Vps53 Vacuolar protein sorting-associated protein 53 homolog in Rattus norvegicus [B4F763]

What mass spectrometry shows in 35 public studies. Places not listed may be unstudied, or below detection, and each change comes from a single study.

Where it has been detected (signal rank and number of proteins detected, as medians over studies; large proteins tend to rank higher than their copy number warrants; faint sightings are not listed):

- neurointermediate lobe of pituitary: #1200 of 7400 (2 studies, 850 to 1600)
- spinal cord: #1300 of 6700 (2 studies, 1100 to 1500)
- hippocampus: #1300 of 4400 (9 studies, middle half 1000 to 2200)
- NR8383 cells: #1800 of 6000 (1 study)
- medial prefrontal cortex: #1600 of 4500 (1 study)
- frontal cortex: #2000 of 5800 (2 studies, 1300 to 2700)
- INS-1E cells: #2900 of 10000 (1 study)
- cultured neuronal cells: #2300 of 6300 (1 study)
- cortical neurons: #2100 of 4700 (1 study)
- nucleus accumbens: #2500 of 5900 (2 studies, 1200 to 3700)
- neocortex: #1800 of 3300 (1 study)
- cerebellar white matter: #2200 of 4900 (1 study)
- medial amygdala: #2200 of 4500 (1 study)
- cerebellum molecular layer: #2500 of 5100 (1 study)
- spermatocytes: #2300 of 4300 (1 study)
- PC12 cells: #2200 of 3700 (2 studies, 2000 to 2400)
- spermatids: #2400 of 4200 (1 study)
- submandibular gland: #2600 of 4700 (1 study)
- R28 cells: #2700 of 4200 (1 study)
- INS-1 cells: #2900 of 5000 (1 study)
- Sertoli cells: #2800 of 4400 (1 study)
- brain: #2700 of 3900 (3 studies, 1800 to 2700)
- heart primordium: #4000 of 7200 (1 study)
- trigeminal ganglion: #3300 of 4800 (1 study)
- heart: #3900 of 6700 (1 study)
- left atrium: #3600 of 5600 (1 study)
- primitive heart tube: #4400 of 7100 (1 study)
- right atrium: #3900 of 5700 (1 study)

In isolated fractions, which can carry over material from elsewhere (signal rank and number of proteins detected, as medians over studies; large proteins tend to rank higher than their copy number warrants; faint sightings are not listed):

- INS-1E cells, cytoplasm: #1400 of 6800 (1 study)
- frontal cortex, synaptosomes: #1500 of 6700 (1 study)

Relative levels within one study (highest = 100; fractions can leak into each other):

- fractions of INS-1E cells: cytoplasm 100, whole 34, membranes 17, nucleus 6

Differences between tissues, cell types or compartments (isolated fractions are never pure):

- Rattus norvegicus INS-1E cells; cytoplasm vs total lysate: 2.2x higher (n=3)
- Rattus norvegicus INS-1E cells; membrane fraction vs total lysate: 2.4x lower (n=3)
- Rattus norvegicus INS-1E cells; nucleus vs total lysate: 5.7x lower (n=3)